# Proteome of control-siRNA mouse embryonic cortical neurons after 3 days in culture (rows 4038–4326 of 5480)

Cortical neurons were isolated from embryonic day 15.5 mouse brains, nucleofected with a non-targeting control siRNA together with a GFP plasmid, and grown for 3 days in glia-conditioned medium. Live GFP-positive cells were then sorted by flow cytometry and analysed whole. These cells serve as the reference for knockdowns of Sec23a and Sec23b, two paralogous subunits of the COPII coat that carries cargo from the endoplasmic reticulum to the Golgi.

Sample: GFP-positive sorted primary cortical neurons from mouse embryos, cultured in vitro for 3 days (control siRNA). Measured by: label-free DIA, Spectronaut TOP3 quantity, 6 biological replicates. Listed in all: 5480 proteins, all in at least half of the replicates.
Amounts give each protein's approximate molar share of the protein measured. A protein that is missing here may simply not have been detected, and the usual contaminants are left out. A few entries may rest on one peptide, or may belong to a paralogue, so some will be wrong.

Adar (Double-stranded RNA-specific adenosine deaminase) [Q99MU3]: 18 ppm; Lgmn (Legumain) [O89017]: 18 ppm; Kat8 (Histone acetyltransferase KAT8) [Q9D1P2]: 18 ppm; Colgalt1 (Procollagen galactosyltransferase 1) [Q8K297]: 18 ppm; Keap1 (Kelch-like ECH-associated protein 1) [Q9Z2X8]: 18 ppm; Trim9 (E3 ubiquitin-protein ligase TRIM9) [Q8C7M3]: 18 ppm; Zfand2b (AN1-type zinc finger protein 2B) [Q91X58]: 18 ppm; H2ax (Histone H2AX) [P27661]: 18 ppm; D17h6s53e (Uncharacterized protein C6orf47 homolog) [Q9Z1R4]: 18 ppm; Cdk2ap1 (Cyclin-dependent kinase 2-associated protein 1) [O35207]: 18 ppm; Capn7 (Calpain-7) [Q9R1S8]: 18 ppm; Stim2 (Stromal interaction molecule 2) [P83093]: 18 ppm; Ift56 (Intraflagellar transport protein 56) [Q8BS45]: 18 ppm; Cdkn2aipnl (CDKN2AIP N-terminal-like protein) [Q9D211]: 18 ppm; Igsf3 (Immunoglobulin superfamily member 3) [Q6ZQA6]: 18 ppm; App (Amyloid-beta precursor protein) [P12023]: 18 ppm; Trappc1 (Trafficking protein particle complex subunit 1) [Q5NCF2]: 18 ppm; Rbfox3 (RNA binding protein fox-1 homolog 3) [Q8BIF2]: 18 ppm; Cic (Protein capicua homolog) [Q924A2]: 18 ppm; Mfn2 (Mitofusin-2) [Q80U63]: 18 ppm; Lpcat1 (Lysophosphatidylcholine acyltransferase 1) [Q3TFD2]: 18 ppm; Kctd5 (BTB/POZ domain-containing protein KCTD5) [Q8VC57]: 18 ppm; Naga (Alpha-N-acetylgalactosaminidase) [Q9QWR8]: 18 ppm; Tes (Testin) [P47226]: 18 ppm; Znf48 (Zinc finger protein 48) [Q3US17]: 18 ppm; Ust (Uronyl 2-sulfotransferase) [Q8BUB6]: 18 ppm; Apc (Adenomatous polyposis coli protein) [Q61315]: 18 ppm; Mtmr3 (Phosphatidylinositol-3,5-bisphosphate 3-phosphatase MTMR3) [Q8K296]: 18 ppm.
Acbd5 (Acyl-CoA-binding domain-containing protein 5) [Q5XG73]: 18 ppm; Fsaf1 (40S small subunit processome assembly factor 1) [Q8CIL4]: 18 ppm; Chd6 (Chromodomain-helicase-DNA-binding protein 6) [A3KFM7]: 18 ppm; Prkaa2 (5'-AMP-activated protein kinase catalytic subunit alpha-2) [Q8BRK8]: 18 ppm; Mre11 (Double-strand break repair protein MRE11) [Q61216]: 18 ppm; Mrps18b (Small ribosomal subunit protein mS40) [Q99N84]: 18 ppm; Znf668 (Zinc finger protein 668) [Q8K2R5]: 18 ppm; Pnpo (Pyridoxine-5'-phosphate oxidase) [Q91XF0]: 18 ppm; Cdh23 (Cadherin-23) [Q99PF4]: 18 ppm; Mrps17 (Small ribosomal subunit protein uS17m) [Q9CQE3]: 18 ppm; Apba1 (Amyloid-beta A4 precursor protein-binding family A member 1) [B2RUJ5]: 18 ppm; Pik3r1 (Phosphatidylinositol 3-kinase regulatory subunit alpha) [P26450]: 18 ppm; Gorasp1 (Golgi reassembly-stacking protein 1) [Q91X51]: 18 ppm; Scai (Protein SCAI) [Q8C8N2]: 18 ppm; Tbc1d9b (TBC1 domain family member 9B) [Q5SVR0]: 18 ppm; Nsmce2 (E3 SUMO-protein ligase NSE2) [Q91VT1]: 18 ppm; Dgke (Diacylglycerol kinase epsilon) [Q9R1C6]: 18 ppm; Llph (Protein LLP homolog) [Q9D945]: 17 ppm; Celf3 (CUGBP Elav-like family member 3) [Q8CIN6]: 17 ppm; Anapc13 (Anaphase-promoting complex subunit 13) [Q8R034]: 17 ppm; Tmub1 (Transmembrane and ubiquitin-like domain-containing protein 1) [Q9JMG3]: 17 ppm; Kdm5c (Lysine-specific demethylase 5C) [P41230]: 17 ppm; Cenpc (Centromere protein C) [P49452]: 17 ppm; Kti12 (Protein KTI12 homolog) [Q9D1R2]: 17 ppm; Med20 (Mediator of RNA polymerase II transcription subunit 20) [Q9R0X0]: 17 ppm; Sp2 (Transcription factor Sp2) [Q9D2H6]: 17 ppm; Ints4 (Integrator complex subunit 4) [Q8CIM8]: 17 ppm; Epc1 (Enhancer of polycomb homolog 1) [Q8C9X6]: 17 ppm.
Snx4 (Sorting nexin-4) [Q91YJ2]: 17 ppm; Pmm1 (Phosphomannomutase 1) [O35621]: 17 ppm; Nell2 (Protein kinase C-binding protein NELL2) [Q61220]: 17 ppm; Mast2 (Microtubule-associated serine/threonine-protein kinase 2) [Q60592]: 17 ppm; Epn1 (Epsin-1) [Q80VP1]: 17 ppm; Cnpy4 (Protein canopy homolog 4) [Q8BQ47]: 17 ppm; Cpox (Oxygen-dependent coproporphyrinogen-III oxidase, mitochondrial) [P36552]: 17 ppm; Tapt1 (Transmembrane anterior posterior transformation protein 1) [Q4VBD2]: 17 ppm; Wdr45b (WD repeat domain phosphoinositide-interacting protein 3) [Q9CR39]: 17 ppm; Naa20 (N-alpha-acetyltransferase 20) [P61600]: 17 ppm; Atg4b (Cysteine protease ATG4B) [Q8BGE6]: 17 ppm; Txnl4a (Thioredoxin-like protein 4A) [P83877]: 17 ppm; Cc2d1a (Coiled-coil and C2 domain-containing protein 1A) [Q8K1A6]: 17 ppm; Elp6 (Elongator complex protein 6) [Q8BK75]: 17 ppm; Mgrn1 (E3 ubiquitin-protein ligase MGRN1) [Q9D074]: 17 ppm; Smcr8 (Guanine nucleotide exchange protein SMCR8) [Q3UMB5]: 17 ppm; Madd (MAP kinase-activating death domain protein) [Q80U28]: 17 ppm; Dgkz (Diacylglycerol kinase zeta) [Q80UP3]: 17 ppm; Dyrk1a (Dual specificity tyrosine-phosphorylation-regulated kinase 1A) [Q61214]: 17 ppm; Pard3 (Partitioning defective 3 homolog) [Q99NH2]: 17 ppm; Sdf2l1 (Stromal cell-derived factor 2-like protein 1) [Q9ESP1]: 17 ppm; Mmaa (Methylmalonic aciduria type A homolog, mitochondrial) [Q8C7H1]: 17 ppm; Mrpl19 (Large ribosomal subunit protein bL19m) [Q9D338]: 17 ppm; Acp6 (Lysophosphatidic acid phosphatase type 6) [Q8BP40]: 17 ppm; Ascc3 (Activating signal cointegrator 1 complex subunit 3) [E9PZJ8]: 17 ppm; Pou3f1 (POU domain, class 3, transcription factor 1) [P21952]: 17 ppm; Golga4 (Golgin subfamily A member 4) [Q91VW5]: 17 ppm; Nol8 (Nucleolar protein 8) [Q3UHX0]: 17 ppm.
Atg7 (Ubiquitin-like modifier-activating enzyme ATG7) [Q9D906]: 17 ppm; Gstm7 (Glutathione S-transferase Mu 7) [Q80W21]: 17 ppm; Atad2 (ATPase family AAA domain-containing protein 2) [Q8CDM1]: 17 ppm; Arl6 (ADP-ribosylation factor-like protein 6) [O88848]: 17 ppm; Abhd6 (Monoacylglycerol lipase ABHD6) [Q8R2Y0]: 17 ppm; Mms19 (MMS19 nucleotide excision repair protein homolog) [Q9D071]: 17 ppm; Aven (Cell death regulator Aven) [Q9D9K3]: 17 ppm; Qtrt2 (Queuine tRNA-ribosyltransferase accessory subunit 2) [B8ZXI1]: 17 ppm; Znf629 (Zinc finger protein 629) [Q6A085]: 17 ppm; Tmtc3 (Protein O-mannosyl-transferase TMTC3) [Q8BRH0]: 17 ppm; Racgap1 (Rac GTPase-activating protein 1) [Q9WVM1]: 17 ppm; Q3UE31 (Uncharacterized protein KIAA0930 homolog): 17 ppm; Wars2 (Tryptophan--tRNA ligase, mitochondrial) [Q9CYK1]: 17 ppm; Sp3 (Transcription factor Sp3) [O70494]: 17 ppm; Pdp1 ([Pyruvate dehydrogenase [acetyl-transferring]]-phosphatase 1, mitochondrial) [Q3UV70]: 17 ppm; Tfdp1 (Transcription factor Dp-1) [Q08639]: 17 ppm; Sumf2 (Inactive C-alpha-formylglycine-generating enzyme 2) [Q8BPG6]: 17 ppm; Ints6 (Integrator complex subunit 6) [Q6PCM2]: 17 ppm; Crlf3 (Cytokine receptor-like factor 3) [Q9Z2L7]: 17 ppm; Mon2 (Protein MON2 homolog) [Q80TL7]: 17 ppm; Ints5 (Integrator complex subunit 5) [Q8CHT3]: 17 ppm; Dzip3 (E3 ubiquitin-protein ligase DZIP3) [Q7TPV2]: 17 ppm; Tbcel (Tubulin-specific chaperone cofactor E-like protein) [Q8C5W3]: 17 ppm; Dlgap5 (Disks large-associated protein 5) [Q8K4R9]: 17 ppm; Cdk7 (Cyclin-dependent kinase 7) [Q03147]: 17 ppm; Sox11 (Transcription factor SOX-11) [Q7M6Y2]: 17 ppm; Epha4 (Ephrin type-A receptor 4) [Q03137]: 17 ppm; Slc7a6os (Probable RNA polymerase II nuclear localization protein SLC7A6OS) [Q7TPE5]: 17 ppm.
Vrk3 (Serine/threonine-protein kinase VRK3) [Q8K3G5]: 17 ppm; Anapc7 (Anaphase-promoting complex subunit 7) [Q9WVM3]: 17 ppm; Tmcc1 (Transmembrane and coiled-coil domains protein 1) [Q69ZZ6]: 17 ppm; Mospd2 (Motile sperm domain-containing protein 2) [Q9CWP6]: 17 ppm; Isca1 (Iron-sulfur cluster assembly 1 homolog, mitochondrial) [Q9D924]: 17 ppm; Vps37c (Vacuolar protein sorting-associated protein 37C) [Q8R105]: 17 ppm; Gins1 (DNA replication complex GINS protein PSF1) [Q9CZ15]: 17 ppm; Rpgr (X-linked retinitis pigmentosa GTPase regulator) [Q9R0X5]: 17 ppm; Clk3 (Dual specificity protein kinase CLK3) [O35492]: 17 ppm; Calcoco1 (Calcium-binding and coiled-coil domain-containing protein 1) [Q8CGU1]: 17 ppm; Msto1 (Protein misato homolog 1) [Q2YDW2]: 17 ppm; Map4k3 (Mitogen-activated protein kinase kinase kinase kinase 3) [Q99JP0]: 17 ppm; Gca (Grancalcin) [Q8VC88]: 17 ppm; Slc25a51 (Mitochondrial nicotinamide adenine dinucleotide transporter SLC25A51) [Q5HZI9]: 17 ppm; Atg5 (Autophagy protein 5) [Q99J83]: 16 ppm; Fnbp1 (Formin-binding protein 1) [Q80TY0]: 16 ppm; Pus1 (Pseudouridylate synthase 1 homolog) [Q9WU56]: 16 ppm; Trak1 (Trafficking kinesin-binding protein 1) [Q6PD31]: 16 ppm; Ano10 (Anoctamin-10) [Q8BH79]: 16 ppm; Gna13 (Guanine nucleotide-binding protein subunit alpha-13) [P27601]: 16 ppm; Brap (BRCA1-associated protein) [Q99MP8]: 16 ppm; Usf1 (Upstream stimulatory factor 1) [Q61069]: 16 ppm; Cenpq (Centromere protein Q) [Q9CPQ5]: 16 ppm; Cox7a2l (Cytochrome c oxidase subunit 7A2-like, mitochondrial) [Q61387]: 16 ppm; Gga3 (ADP-ribosylation factor-binding protein GGA3) [Q8BMI3]: 16 ppm; Nelfcd (Negative elongation factor D) [Q922L6]: 16 ppm; Arih2 (E3 ubiquitin-protein ligase ARIH2) [Q9Z1K6]: 16 ppm; Rab3ip (Rab-3A-interacting protein) [Q68EF0]: 16 ppm.
Chd5 (Chromodomain-helicase-DNA-binding protein 5) [A2A8L1]: 16 ppm; Cog1 (Conserved oligomeric Golgi complex subunit 1) [Q9Z160]: 16 ppm; Wasf3 (Actin-binding protein WASF3) [Q8VHI6]: 16 ppm; Lonp2 (Lon protease homolog 2, peroxisomal) [Q9DBN5]: 16 ppm; Rai1 (Retinoic acid-induced protein 1) [Q61818]: 16 ppm; Vsnl1 (Visinin-like protein 1) [P62761]: 16 ppm; Nop9 (Nucleolar protein 9) [Q8BMC4]: 16 ppm; Dgcr8 (Microprocessor complex subunit DGCR8) [Q9EQM6]: 16 ppm; Rbm45 (RNA-binding protein 45) [Q8BHN5]: 16 ppm; Psmg3 (Proteasome assembly chaperone 3) [Q9CZH3]: 16 ppm; Galc (Galactocerebrosidase) [P54818]: 16 ppm; Exosc5 (Exosome complex component RRP46) [Q9CRA8]: 16 ppm; Klhdc2 (Kelch domain-containing protein 2) [Q4G5Y1]: 16 ppm; Rpia (Ribose-5-phosphate isomerase) [P47968]: 16 ppm; Mnt (Max-binding protein MNT) [O08789]: 16 ppm; Ostf1 (Osteoclast-stimulating factor 1) [Q62422]: 16 ppm; Dnajb2 (DnaJ homolog subfamily B member 2) [Q9QYI5]: 16 ppm; Pick1 (PRKCA-binding protein) [Q62083]: 16 ppm; R3hcc1 (R3H and coiled-coil domain-containing protein 1) [Q8BSI6]: 16 ppm; Ptdss2 (Phosphatidylserine synthase 2) [Q9Z1X2]: 16 ppm; Naa40 (N-alpha-acetyltransferase 40) [Q8VE10]: 16 ppm; Trappc6b (Trafficking protein particle complex subunit 6B) [Q9D289]: 16 ppm; Stx17 (Syntaxin-17) [Q9D0I4]: 16 ppm; Gid8 (Glucose-induced degradation protein 8 homolog) [Q9D7M1]: 16 ppm; Macrod1 (ADP-ribose glycohydrolase MACROD1) [Q922B1]: 16 ppm; Ift27 (Intraflagellar transport protein 27 homolog) [Q9D0P8]: 16 ppm; Utp20 (Small subunit processome component 20 homolog) [Q5XG71]: 16 ppm; Elmod1 (ELMO domain-containing protein 1) [Q3V1U8]: 16 ppm.
Nefl (Neurofilament light polypeptide) [P08551]: 16 ppm; Mtmr6 (Phosphatidylinositol-3,5-bisphosphate 3-phosphatase MTMR6) [Q8VE11]: 16 ppm; Gnpat (Dihydroxyacetone phosphate acyltransferase) [P98192]: 16 ppm; Hspbp1 (Hsp70-binding protein 1) [Q99P31]: 16 ppm; Med25 (Mediator of RNA polymerase II transcription subunit 25) [Q8VCB2]: 16 ppm; Med12 (Mediator of RNA polymerase II transcription subunit 12) [A2AGH6]: 16 ppm; Taf5 (Transcription initiation factor TFIID subunit 5) [Q8C092]: 16 ppm; Vipas39 (Spermatogenesis-defective protein 39 homolog) [Q8BGQ1]: 16 ppm; Uck2 (Uridine-cytidine kinase 2) [Q99PM9]: 16 ppm; Scyl2 (SCY1-like protein 2) [Q8CFE4]: 16 ppm; Spout1 (28S rRNA (uridine-N(3))-methyltransferase) [Q3UHX9]: 16 ppm; Daam1 (Disheveled-associated activator of morphogenesis 1) [Q8BPM0]: 16 ppm; Ddx47 (Probable ATP-dependent RNA helicase DDX47) [Q9CWX9]: 16 ppm; Edrf1 (Erythroid differentiation-related factor 1) [Q6GQV7]: 16 ppm; Eya3 (Protein phosphatase EYA3) [P97480]: 16 ppm; Leng8 (Leukocyte receptor cluster member 8 homolog) [Q8CBY3]: 16 ppm; Syvn1 (E3 ubiquitin-protein ligase synoviolin) [Q9DBY1]: 16 ppm; Fn3krp (Ketosamine-3-kinase) [Q8K274]: 16 ppm; Polr1d (DNA-directed RNA polymerases I and III subunit RPAC2) [P97304]: 16 ppm; Tmsb4x (Thymosin beta-4) [P20065]: 16 ppm; Ckap2 (Cytoskeleton-associated protein 2) [Q3V1H1]: 16 ppm; Slc8a1 (Sodium/calcium exchanger 1) [P70414]: 16 ppm; Dcaf8 (DDB1- and CUL4-associated factor 8) [Q8N7N5]: 16 ppm; Nup42 (Nucleoporin NUP42) [Q8CIC2]: 16 ppm; Aplf (Aprataxin and PNK-like factor) [Q9D842]: 16 ppm; Lamc1 (Laminin subunit gamma-1) [P02468]: 16 ppm; Fv1 (Friend virus susceptibility protein 1) [P70213]: 16 ppm; Sco1 (Protein SCO1 homolog, mitochondrial) [Q5SUC9]: 16 ppm.
Dpp9 (Dipeptidyl peptidase 9) [Q8BVG4]: 16 ppm; Smpd1 (Sphingomyelin phosphodiesterase) [Q04519]: 16 ppm; Dock11 (Dedicator of cytokinesis protein 11) [A2AF47]: 15 ppm; Zfyve1 (Zinc finger FYVE domain-containing protein 1) [Q810J8]: 15 ppm; Ctu2 (Cytoplasmic tRNA 2-thiolation protein 2) [Q3U308]: 15 ppm; Pacsin1 (Protein kinase C and casein kinase substrate in neurons protein 1) [Q61644]: 15 ppm; Eed (Polycomb protein EED) [Q921E6]: 15 ppm; Rgs3 (Regulator of G-protein signaling 3) [Q9DC04]: 15 ppm; Dnaaf5 (Dynein axonemal assembly factor 5) [B9EJR8]: 15 ppm; Cwc22 (Pre-mRNA-splicing factor CWC22 homolog) [Q8C5N3]: 15 ppm; Cluh (Clustered mitochondria protein homolog) [Q5SW19]: 15 ppm; Rundc3a (RUN domain-containing protein 3A) [O08576]: 15 ppm; Mphosph10 (U3 small nucleolar ribonucleoprotein protein MPP10) [Q810V0]: 15 ppm; Grb10 (Growth factor receptor-bound protein 10) [Q60760]: 15 ppm; Iap (IgE-binding protein) [P03975]: 15 ppm; Cmss1 (Protein CMSS1) [Q9CZT6]: 15 ppm; Prdm8 (PR domain zinc finger protein 8) [Q8BZ97]: 15 ppm; Gpatch1 (G patch domain-containing protein 1) [Q9DBM1]: 15 ppm; Ankib1 (Ankyrin repeat and IBR domain-containing protein 1) [Q6ZPS6]: 15 ppm; Scg3 (Secretogranin-3) [P47867]: 15 ppm; Cactin (Splicing factor Cactin) [Q9CS00]: 15 ppm; Cdk12 (Cyclin-dependent kinase 12) [Q14AX6]: 15 ppm; Zhx1 (Zinc fingers and homeoboxes protein 1) [P70121]: 15 ppm; Wdr74 (WD repeat-containing protein 74) [Q8VCG3]: 15 ppm; Ing3 (Inhibitor of growth protein 3) [Q8VEK6]: 15 ppm; Snx15 (Sorting nexin-15) [Q91WE1]: 15 ppm; Gosr1 (Golgi SNAP receptor complex member 1) [O88630]: 15 ppm; Bcs1l (Mitochondrial chaperone BCS1) [Q9CZP5]: 15 ppm.
Clcn4 (H(+)/Cl(-) exchange transporter 4) [Q61418]: 15 ppm; Soat1 (Sterol O-acyltransferase 1) [Q61263]: 15 ppm; Phc1 (Polyhomeotic-like protein 1) [Q64028]: 15 ppm; Ubr3 (E3 ubiquitin-protein ligase UBR3) [Q5U430]: 15 ppm; Hspbap1 (HSPB1-associated protein 1) [Q8BK58]: 15 ppm; Zfx (Zinc finger X-chromosomal protein) [P17012]: 15 ppm; Smarca1 (SWI/SNF-related matrix-associated actin-dependent regulator of chromatin subfamily A member 1) [Q6PGB8]: 15 ppm; Spns1 (Protein spinster homolog 1) [Q8R0G7]: 15 ppm; Pax6 (Paired box protein Pax-6) [P63015]: 15 ppm; Stk4 (Serine/threonine-protein kinase 4) [Q9JI11]: 15 ppm; Cox6a1 (Cytochrome c oxidase subunit 6A1, mitochondrial) [P43024]: 15 ppm; Polr2m (DNA-directed RNA polymerase II subunit GRINL1A) [Q6P6I6]: 15 ppm; Pls3 (Plastin-3) [Q99K51]: 15 ppm; Klhdc4 (Kelch domain-containing protein 4) [Q921I2]: 15 ppm; Dcc (Netrin receptor DCC) [P70211]: 15 ppm; Chst2 (Carbohydrate sulfotransferase 2) [Q80WV3]: 15 ppm; Apaf1 (Apoptotic protease-activating factor 1) [O88879]: 15 ppm; Pwp1 (Periodic tryptophan protein 1 homolog) [Q99LL5]: 15 ppm; Ncoa2 (Nuclear receptor coactivator 2) [Q61026]: 15 ppm; Npepl1 (Probable aminopeptidase NPEPL1) [Q6NSR8]: 15 ppm; Taf11 (Transcription initiation factor TFIID subunit 11) [Q99JX1]: 15 ppm; Cmip (C-Maf-inducing protein) [Q9D486]: 15 ppm; Pwp2 (Periodic tryptophan protein 2 homolog) [Q8BU03]: 15 ppm; Inpp1 (Inositol polyphosphate 1-phosphatase) [P49442]: 15 ppm; Bcar1 (Breast cancer anti-estrogen resistance protein 1) [Q61140]: 15 ppm; Rexo4 (RNA exonuclease 4) [Q6PAQ4]: 15 ppm; Commd5 (COMM domain-containing protein 5) [Q8R395]: 15 ppm; Bud31 (Protein BUD31 homolog) [Q6PGH1]: 15 ppm.
Mrps27 (Small ribosomal subunit protein mS27) [Q8BK72]: 15 ppm; Tp53rkb (EKC/KEOPS complex subunit Tp53rkb) [Q99PW4]: 15 ppm; Cbx2 (Chromobox protein homolog 2) [P30658]: 15 ppm; Ppic (Peptidyl-prolyl cis-trans isomerase C) [P30412]: 15 ppm; Uqcc5 (Ubiquinol-cytochrome c reductase complex assembly factor 5) [Q8C1Q6]: 15 ppm; Ube2g1 (Ubiquitin-conjugating enzyme E2 G1) [P62254]: 15 ppm; Rab3b (Ras-related protein Rab-3B) [Q9CZT8]: 15 ppm; Lmbrd2 (G-protein coupled receptor-associated protein LMBRD2) [Q8C561]: 15 ppm; Katnb1 (Katanin p80 WD40 repeat-containing subunit B1) [Q8BG40]: 15 ppm; Armcx2 (Armadillo repeat-containing X-linked protein 2) [Q6A058]: 15 ppm; Acsl4 (Long-chain-fatty-acid--CoA ligase 4) [Q9QUJ7]: 15 ppm; Sin3b (Paired amphipathic helix protein Sin3b) [Q62141]: 15 ppm; rp9 (Retinitis pigmentosa 9 protein homolog) [P97762]: 15 ppm; Znf143 (Zinc finger protein 143) [O70230]: 15 ppm; Q8VCE4 (Uncharacterized protein C9orf40 homolog): 15 ppm; Tars2 (Threonine--tRNA ligase, mitochondrial) [Q3UQ84]: 15 ppm; Zw10 (Centromere/kinetochore protein zw10 homolog) [O54692]: 15 ppm; Fam118b (Protein FAM118B) [Q8C569]: 15 ppm; Ptpra (Receptor-type tyrosine-protein phosphatase alpha) [P18052]: 15 ppm; Ascc1 (Activating signal cointegrator 1 complex subunit 1) [Q9D8Z1]: 15 ppm; Nop14 (Nucleolar protein 14) [Q8R3N1]: 15 ppm; Eif2ak2 (Interferon-induced, double-stranded RNA-activated protein kinase) [Q03963]: 15 ppm; Ptpn9 (Tyrosine-protein phosphatase non-receptor type 9) [O35239]: 15 ppm; Atcay (Caytaxin) [Q8BHE3]: 15 ppm; Dmxl2 (DmX-like protein 2) [Q8BPN8]: 15 ppm; Gopc (Golgi-associated PDZ and coiled-coil motif-containing protein) [Q8BH60]: 15 ppm; Gspt2 (Eukaryotic peptide chain release factor GTP-binding subunit ERF3B) [Q149F3]: 15 ppm; Pcgf2 (Polycomb group RING finger protein 2) [P23798]: 15 ppm.
Bnip3l (BCL2/adenovirus E1B 19 kDa protein-interacting protein 3-like) [Q9Z2F7]: 15 ppm; Cks1b (Cyclin-dependent kinases regulatory subunit 1) [P61025]: 15 ppm; Gprasp1 (G-protein coupled receptor-associated sorting protein 1) [Q5U4C1]: 15 ppm; Slc25a30 (Kidney mitochondrial carrier protein 1) [Q9CR58]: 15 ppm; Golga7 (Golgin subfamily A member 7) [Q91W53]: 15 ppm; Anks1a (Ankyrin repeat and SAM domain-containing protein 1A) [P59672]: 14 ppm; Ccdc167 (Coiled-coil domain-containing protein 167) [Q9D162]: 14 ppm; Asap1 (Arf-GAP with SH3 domain, ANK repeat and PH domain-containing protein 1) [Q9QWY8]: 14 ppm; Gpaa1 (GPI-anchor transamidase component GPAA1) [Q9WTK3]: 14 ppm.